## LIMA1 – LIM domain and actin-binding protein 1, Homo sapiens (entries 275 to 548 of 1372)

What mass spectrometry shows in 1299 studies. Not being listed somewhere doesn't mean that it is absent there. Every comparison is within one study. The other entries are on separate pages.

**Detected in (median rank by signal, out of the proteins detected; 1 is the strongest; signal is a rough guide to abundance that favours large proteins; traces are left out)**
endometrial stromal cells; #390 of 1300 (1 study)
EBC-1 cells; #770 of 5000 (2 studies, 440 to 1100)
coronary artery endothelial cells; #680 of 3900 (4 studies, 280 to 1200)
Huh7 cells (Homo sapiens with SARS coronavirus); #880 of 6500 (1 study)
NCH82 cells; #560 of 2600 (1 study)
nasal epithelium ALI culture (Homo sapiens with Severe acute respiratory syndrome coronavirus 2); #720 of 4300 (1 study)
iPSC-derived myoblasts; #840 of 5700 (1 study)
RPTEC/TERT1 cells; #640 of 3300 (2 studies, 600 to 670)
SiHa cells; #420 of 1400 (1 study)
1411H cells; #510 of 2100 (1 study)
inner foreskin; #270 of 580 (1 study)
terminal ileum; #430 of 1500 (1 study)
epidermis of skin equivalent; #670 of 3700 (1 study)
MRC-5 cells; #660 of 3500 (3 studies, 330 to 820)
colorectal adenoma; #800 of 5200 (2 studies, 540 to 1100)
lung microvascular endothelial cells; #760 of 4600 (1 study)
DU145 cells; #880 of 6200 (2 studies, 850 to 920)
testicular peritubular cells; #570 of 2600 (2 studies, 340 to 800)
BJ fibroblasts; #560 of 2500 (1 study)
Huh7 cells; #970 of 7300 (10 studies, middle half 750 to 1500)
SW480 cells; #930 of 6700 (8 studies, middle half 520 to 1300)
LN-229 cells; #510 of 2000 (2 studies, 460 to 550)
naive pluripotent stem cells; #750 of 4300 (1 study)
distal colon; #450 of 1600 (1 study)
MEL202 R625G-DEG cells; #1000 of 7900 (1 study)
exocrine pancreas parenchyma; #570 of 2500 (1 study)
cardiac fibroblasts; #650 of 3200 (2 studies, 520 to 780)
HUVEC; #920 of 6300 (6 studies, 410 to 2500)
Caki-1 cells; #610 of 2800 (2 studies, 220 to 1000)
gingival epithelial cells; #390 of 1100 (1 study)
HMEC-1 cells; #680 of 3300 (1 study)
articular chondrocytes; #1000 of 7200 (1 study)
nasal epithelium ALI culture; #770 of 4300 (1 study)
MFM223 and MDA-MB-231 cells; #980 of 6900 (1 study)
CFPAC-1 cells; #550 of 2200 (2 studies, 400 to 700)
honeycomb cyst airway; #710 of 3500 (1 study)
prostate cancer organoids; #1000 of 7100 (1 study)
iPSC-derived neuronal cells; #1000 of 7600 (1 study)
Ishikawa cells; #880 of 5400 (2 studies, 340 to 1400)
BE(2)-C cells; #890 of 5400 (2 studies, 880 to 890)
CD4+ CAR-T cells; #860 of 5100 (1 study)
internal thoracic artery endothelial cells; #660 of 3000 (1 study)
OE33 cells; #820 of 4600 (2 studies, 790 to 840)
HT-1080 cells; #830 of 4600 (4 studies, 510 to 970)
SET-2 cells; #940 of 5900 (1 study)
cervical squamous cell carcinoma cells; #980 of 6300 (1 study)
Mast97 cells; #1200 of 8700 (1 study)
platelets; #730 of 3500 (5 studies, 420 to 1500)
skin tumor; #1000 of 6500 (1 study)
oral squamous cell carcinoma; #840 of 4600 (1 study)
HCT-15 cells; #960 of 5900 (2 studies, 340 to 1600)
HEL92.1.7 cells; #960 of 5800 (1 study)
pancreatic ductal adenocarcinoma cells; #480 of 1400 (1 study)
T-REx-293 cells; #1100 of 7100 (2 studies, 1000 to 1100)
OMM2.5 cells; #730 of 3400 (1 study)
cultured cancer cells; #1200 of 8300 (1 study)
nasal secretions; #470 of 1400 (1 study)
Flp-In 293 cells; #1100 of 7700 (1 study)
bone marrow stromal cells; #670 of 2800 (2 studies, 390 to 950)
H1299 cells; #1100 of 7300 (3 studies, 1100 to 1600)
SH-SY5Y cells; #1100 of 7100 (15 studies, middle half 790 to 1400)
Ewing sarcoma xenograft tumors (Homo sapiens with Mus musculus); #960 of 5600 (1 study)
BT-549 cells; #980 of 5900 (4 studies, 520 to 1500)
22Rv1 cells; #910 of 5100 (7 studies, 220 to 2000)
U251 cells; #950 of 5400 (3 studies, 590 to 1200)
cartilage chondrocytes; #720 of 3100 (1 study)
lentoid bodies; #1200 of 8700 (1 study)
ovarian carcinoma; #870 of 4400 (1 study)
esophagus; #890 of 4600 (4 studies, 610 to 1300)
ECRF24 cells; #760 of 3300 (1 study)
fibroblastic foci; #690 of 2700 (1 study)
Calu-3 cells; #1100 of 7400 (2 studies, 670 to 1600)
breast tumor; #830 of 3900 (6 studies, 690 to 910)
MD55A3 cells; #1200 of 7700 (1 study)
alveolar type 2 epithelial cells; #680 of 2600 (1 study)
HPAC cells; #660 of 2400 (3 studies, 560 to 690)
HEK293 Flp-In cells; #1200 of 8400 (1 study)
amnion; #620 of 2100 (1 study)
prostate; #930 of 4700 (2 studies, 730 to 1100)
Hs 766T cells; #670 of 2400 (2 studies, 480 to 870)
kidney tubulointerstitium; #1100 of 6800 (1 study)
kidney cortex; #770 of 3100 (3 studies, 610 to 1300)
giant cell tumor of bone cells; #1200 of 7000 (1 study)
diffuse intrinsic pontine glioma cells; #710 of 2600 (1 study)
epidermis; #630 of 2100 (4 studies, 78 to 1200)
brain; #1100 of 5700 (2 studies, 460 to 1700)
ovarian tumor; #1200 of 7300 (3 studies, 940 to 3000)
MDA-MB-231-LM2 cells; #1100 of 5600 (1 study)
T cells; #940 of 4400 (5 studies, 710 to 1600)
H1688 cells; #660 of 2200 (1 study)
H4 cells; #1000 of 5100 (1 study)
skin organoid epidermis; #1200 of 7100 (1 study)
RH36 cells; #940 of 4300 (1 study)
stem cell-derived islets; #990 of 4700 (1 study)
exocrine pancreas; #1100 of 5800 (2 studies, 800 to 1400)
NCI-H23 cells; #1100 of 5400 (2 studies, 720 to 1400)
muscle-tendon tissue; #800 of 3000 (1 study)
Huh7 cells (Homo sapiens with MERS coronavirus); #1200 of 6900 (1 study)
A375R cells; #1100 of 5600 (1 study)
U1 cells (Homo sapiens with Human immunodeficiency virus 1); #1200 of 6400 (1 study)
melanoma tumor; #760 of 2700 (1 study)
AGS cells; #1100 of 5300 (3 studies, 530 to 1100)
KBM-7 cells; #1300 of 7500 (1 study)
NCI-H2030 cells; #1100 of 5600 (2 studies, 740 to 1500)
3D bone model; #860 of 3300 (1 study)
T47D cells; #980 of 4300 (8 studies, middle half 700 to 1300)
A375 cells; #1100 of 5800 (15 studies, middle half 680 to 1400)
tonsil; #1100 of 5000 (1 study)
brain microvascular endothelial cells; #1000 of 4900 (5 studies, 980 to 1100)
JJN-3 cells; #1400 of 8400 (1 study)
RS4;11 cells; #1100 of 5800 (1 study)
MAST109 cells; #1400 of 8700 (1 study)
choroid plexus organoids; #1200 of 6300 (1 study)
activated CD4+ T cells; #890 of 3400 (1 study)
HK-2 cells; #1000 of 4600 (2 studies, 810 to 1300)
jejunal enterocytes; #1200 of 6200 (1 study)
KM12 cells; #1100 of 5500 (2 studies, 840 to 1400)
RKO cells; #1100 of 5600 (8 studies, middle half 1000 to 1500)
DAOY cells; #1200 of 5900 (2 studies, 530 to 1800)
embryonic stem cells; #1300 of 7100 (6 studies, 750 to 2700)
small intestine epithelium; #460 of 890 (1 study)
bile duct; #1100 of 4600 (1 study)
HSMM-C3 cells; #1000 of 4100 (1 study)
QBI-293 cells; #1300 of 7000 (1 study)
granulosa cells; #990 of 4000 (4 studies, 940 to 2100)
chorionic villus; #410 of 680 (1 study)
RD cells; #1400 of 7700 (2 studies, 1300 to 1500)
MelJuSo cells; #1100 of 5000 (2 studies, 1000 to 1200)
triple-negative breast cancer cells; #760 of 2300 (1 study)
adipocytes; #880 of 3000 (1 study)
DKFZ-BT40 cells; #1200 of 5600 (1 study)
intracellular in epithelial cells (Pseudomonas aeruginosa with Homo sapiens); #1000 of 4200 (1 study)
SK-HEP-1 cells; #960 of 3600 (1 study)
colorectal tumor; #1000 of 4000 (5 studies, 730 to 2500)
aortic endothelial cells; #1300 of 6100 (2 studies, 1000 to 1500)
MCF10A cells; #1100 of 4500 (10 studies, middle half 950 to 1300)
RT-112 cells; #820 of 2600 (2 studies, 120 to 1500)
embryo; #560 of 1200 (1 study)
WPMY-1 cells; #900 of 3100 (1 study)
HCC827 cells; #1100 of 4500 (2 studies, 140 to 2000)
H441 cells; #1400 of 7600 (3 studies, 1300 to 1800)
liver endothelial cells; #1500 of 8400 (1 study)
SUIT-2 cells; #790 of 2300 (2 studies, 620 to 960)
prostate tumor orthograft (Homo sapiens with Mus musculus); #900 of 3000 (1 study)
epithelial cells; #890 of 2900 (1 study)
blastocyst; #1300 of 5800 (1 study)
HEK293 cells; #1300 of 5700 (48 studies, middle half 990 to 1600)
BT40 cells; #1100 of 4600 (1 study)
A549 cells (Homo sapiens with Severe acute respiratory syndrome coronavirus 2); #1300 of 6000 (2 studies, 1000 to 1600)
lung tumor; #1200 of 4700 (5 studies, 950 to 1800)
SiHa cells (Homo sapiens with Human papillomavirus type 16); #1100 of 3900 (1 study)
PC-3 cells; #1300 of 6400 (9 studies, middle half 1000 to 2200)
cultured adipocytes; #1300 of 6000 (1 study)
OVCAR-3 cells; #1600 of 8700 (2 studies, 1400 to 1700)
LGG275 astrocytoma cells; #1200 of 5300 (1 study)
JHOC-5 cells; #1400 of 6900 (2 studies, 1200 to 1700)
NT2 cells; #1300 of 6100 (2 studies, 1100 to 1600)
H1792 cells; #920 of 2900 (1 study)
endothelial colony forming cells; #1600 of 8300 (1 study)
Huh7 cells (Homo sapiens with Severe acute respiratory syndrome coronavirus 2); #1300 of 5900 (2 studies, 1100 to 1500)
maternal-fetal contact region; #600 of 1200 (1 study)
ReN-derived astrocytes; #840 of 2300 (1 study)
induced hepatocytes; #1300 of 5900 (1 study)
pancreatic tumor stroma; #760 of 1900 (1 study)
umbilical vein endothelial cells; #1100 of 4100 (6 studies, 530 to 1700)
blood outgrowth endothelial cells; #1600 of 8300 (1 study)
esophageal epithelium; #870 of 2500 (1 study)
liver spheroids; #1300 of 5900 (1 study)
brain endothelial cells; #1600 of 8500 (1 study)
duodenum; #600 of 1200 (1 study)
placental villi; #1000 of 3200 (1 study)
mitral valve; #960 of 3000 (1 study)
skin; #1100 of 3600 (8 studies, middle half 760 to 1400)
T24 cells; #1200 of 4400 (4 studies, 640 to 1900)
colon cancer cells; #1400 of 6100 (1 study)
LX-2 cells; #1500 of 7300 (2 studies, 550 to 2500)
differentiated neurons; #1000 of 3200 (1 study)
SK-OV-3 cells; #1100 of 3900 (5 studies, 400 to 1800)
breast; #1200 of 4200 (4 studies, 470 to 2200)
placental villi (Homo sapiens with Zika virus); #1000 of 3200 (1 study)
testis; #1400 of 5700 (1 study)
tumor-associated macrophages; #1200 of 4700 (2 studies, 320 to 2200)
MNT-1 cells; #1400 of 5800 (2 studies, 1100 to 1600)
COR-L24 cells; #1700 of 8500 (1 study)
293T cells (Homo sapiens with Severe acute respiratory syndrome coronavirus 2); #1600 of 7600 (1 study)
tear fluid; #1000 of 3000 (5 studies, 720 to 1200)
lung; #1000 of 3200 (10 studies, middle half 830 to 1100)
glomerulus; #780 of 1800 (4 studies, 620 to 1500)
MCF-7 cells; #1400 of 5900 (23 studies, middle half 1100 to 2100)
RPE1 cells; #1100 of 3800 (4 studies, 550 to 1900)
menstrual blood-derived mesenchymal stem cells; #660 of 1300 (1 study)
UT-7 cells; #1400 of 5900 (1 study)
U937 cells; #1400 of 5800 (5 studies, 1300 to 2300)
meningioma; #850 of 2100 (1 study)
A673 cells; #1400 of 5900 (2 studies, 970 to 1900)
KCNR cells; #1700 of 8700 (1 study)
neural progenitor cells; #1400 of 5700 (5 studies, 470 to 2600)
tumor interstitial fluid; #880 of 2200 (1 study)
prostate tumor xenograft; #720 of 1500 (1 study)
epithelium overlying fibroblastic foci; #940 of 2500 (1 study)
EA.hy926 cells; #1700 of 7900 (2 studies, 1400 to 1900)
podocytes; #970 of 2700 (2 studies, 390 to 1500)
SNU-387 cells; #1500 of 6300 (2 studies, 1300 to 1700)
pheochromocytoma cells; #1100 of 3600 (1 study)
lymph node perfusate; #730 of 1500 (1 study)
H4 neuroglioma cells; #1100 of 3500 (1 study)
Flp-In T-REx 293 cells; #1800 of 8300 (1 study)
cardiac endothelial cells; #1800 of 8400 (1 study)
differentiated neural progenitor cells; #1500 of 5900 (1 study)
amniotic fluid cells; #1000 of 2700 (1 study)
LS174T cells; #1300 of 4700 (2 studies, 430 to 2200)
kidney endothelial cells; #1800 of 8500 (1 study)
iPSC-derived podocytes; #1100 of 3400 (1 study)
VL-17A cells; #1500 of 6100 (1 study)
SW620 cells; #1600 of 6500 (5 studies, 710 to 2600)
brown adipocytes; #1100 of 3100 (1 study)
IMR-90 cells; #1700 of 7500 (1 study)
neural stem cells; #1800 of 8400 (2 studies, 1100 to 2600)
iPSC-derived cardioids; #1400 of 4600 (1 study)
pancreatic cancer cells; #1600 of 6300 (3 studies, 860 to 2100)
kidney; #1100 of 3200 (7 studies, 330 to 1500)
SK-N-BE(2) cells; #1600 of 6600 (2 studies, 910 to 2400)
OCI-AML2 cells; #1600 of 6100 (1 study)
air-liquid interface bronchial epithelial cultures (Homo sapiens with Rhinovirus C); #890 of 1900 (1 study)
lung endothelial cells; #1900 of 8500 (1 study)
CaOV3 cells; #1500 of 5000 (1 study)
Huh1 cells; #1600 of 5900 (2 studies, 1300 to 1900)
UPMD2 cells; #1200 of 3200 (1 study)
H9 embryonic stem cells; #1400 of 4600 (1 study)
subcutaneous adipose tissue; #1300 of 3900 (3 studies, 890 to 1400)
craniopharyngioma; #1300 of 3600 (1 study)
SNU-475 cells; #670 of 1000 (1 study)
HAP1 cells; #1800 of 7100 (11 studies, middle half 930 to 2100)
pancreas; #1300 of 3600 (6 studies, 560 to 2200)
MV4-11 cells; #1700 of 6700 (3 studies, 1500 to 2500)
glioblastoma tumor; #1200 of 3100 (1 study)
intestine; #1000 of 2400 (2 studies, 580 to 1500)
neuroblastoma cells; #1100 of 2700 (2 studies, 750 to 1500)
CD4+ T cells; #1900 of 7700 (3 studies, 1100 to 2100)
iPSC-derived endothelial cells; #1800 of 6700 (1 study)
LP-1 cells; #2000 of 8100 (1 study)
urinary bladder; #1500 of 4600 (1 study)
induced neurons; #1800 of 6700 (4 studies, 700 to 2200)
adrenal gland; #1800 of 6900 (2 studies)
iPSC-derived dopaminergic neurons; #2100 of 8800 (1 study)
A2780 cells; #1700 of 6100 (4 studies, 830 to 2000)
trophectoderm-like cells; #2100 of 8600 (1 study)
jejunal mucosa; #1800 of 6400 (1 study)
786-O cells; #1000 of 2200 (1 study)
MOLT-4 cells; #1700 of 5600 (2 studies)
MO3.13 cells; #1000 of 2000 (3 studies, 43 to 1500)
SEM cells; #2000 of 8100 (1 study)
HEK293T cells (Homo sapiens with Severe acute respiratory syndrome coronavirus 2); #1600 of 5200 (1 study)
patient-derived tumoroids; #1800 of 6600 (1 study)
induced pluripotent stem cells; #2000 of 7200 (19 studies, middle half 1600 to 2300)
HD-MB03 cells; #1500 of 4300 (2 studies, 1400 to 1600)
KM12SM cells; #1900 of 6700 (1 study)
A549-hACE2 cells; #1900 of 6700 (1 study)
KARPAS-45 cells; #1400 of 3400 (1 study)
HEK293T cells; #1800 of 5600 (38 studies, middle half 1100 to 2200)
HFF cells infected with parasites (Toxoplasma gondii with Homo sapiens); #1500 of 4000 (1 study)
lymphoma cell lines; #2300 of 9100 (1 study)
293T cells; #1800 of 5400 (2 studies, 1600 to 1900)
thoracic aorta; #2000 of 6800 (1 study)
THP-1 cells; #1800 of 5900 (13 studies, middle half 1600 to 2500)
gingiva; #910 of 1400 (1 study)
KM12C cells; #2000 of 6800 (1 study)
A549 cells (Homo sapiens with Influenza A virus); #2300 of 8800 (2 studies, 1200 to 3400)
NBL-S cells; #1500 of 3900 (1 study)
jejunal enteroids; #2000 of 6700 (1 study)
iPSC-derived microglia; #2000 of 6500 (3 studies, 350 to 3400)
LN-18 cells; #1200 of 2300 (1 study)
monocyte-derived macrophages; #1900 of 5700 (6 studies, 1300 to 3100)
SK-N-BE(2)-C cells; #1700 of 4700 (1 study)